== Aedes aegypti 5568618 – Protein phosphatase PP2A regulatory subunit A [Q173Y9] ==

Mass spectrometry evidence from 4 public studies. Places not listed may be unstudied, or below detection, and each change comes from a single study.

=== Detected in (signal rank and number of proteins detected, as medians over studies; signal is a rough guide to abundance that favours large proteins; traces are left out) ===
- embryo (Aedes aegypti with Wolbachia pipientis)	#190 of 1000 (1 study)
- midgut	#510 of 2900 (1 study)
- testis (Aedes aegypti with Wolbachia pipientis)	#470 of 2400 (1 study)
- larva	#350 of 860 (1 study)
- Aag-2 cells	#520 of 1400 (1 study)
- Aag-2 cells (Aedes aegypti with Chikungunya virus)	#520 of 1300 (1 study)